**Staphylococcus aureus DUF4889 domain-containing protein (SAUSA300_2328) [A0A0H2XJ64]**

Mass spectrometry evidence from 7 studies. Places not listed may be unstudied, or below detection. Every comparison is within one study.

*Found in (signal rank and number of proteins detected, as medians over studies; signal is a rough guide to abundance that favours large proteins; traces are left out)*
- cultured cells [#240 of 1400 (7 studies, 110 to 420)]

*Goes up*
- 16 h vs 3 h of growth [secreted proteins from Staphylococcus aureus USA300 LAC cultures grown in TSB]: 2-fold (n=4)

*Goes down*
- 6 µM L15 (5 h) vs DMSO [Staphylococcus aureus USA300 Lac (JE2) cells]: 1.7-fold (n=4)
- growth on bovine serum vs growth on BHI [Staphylococcus aureus JE2 (MRSA) cultures grown on agar]: 1.6-fold (n=5)